## Zea mays LOC100285769 (60S ribosomal protein L30) [B6SYS9]

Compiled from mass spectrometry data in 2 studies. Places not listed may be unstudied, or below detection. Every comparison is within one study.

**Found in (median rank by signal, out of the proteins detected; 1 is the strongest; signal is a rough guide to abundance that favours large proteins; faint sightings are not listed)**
- leaf — #180 of 1500 (1 study)
- root — #560 of 1000 (2 studies, 520 to 600)

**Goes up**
- PEG osmotic stress vs control in tolerant line [leaves of popcorn maize seedlings of the osmotic-tolerant inbred line 1824-2]: 2.3x (n=3)
- PEG osmotic stress vs control in sensitive line [leaves of popcorn maize seedlings of the osmotic-sensitive inbred line 1877-3]: 4.5x (n=3)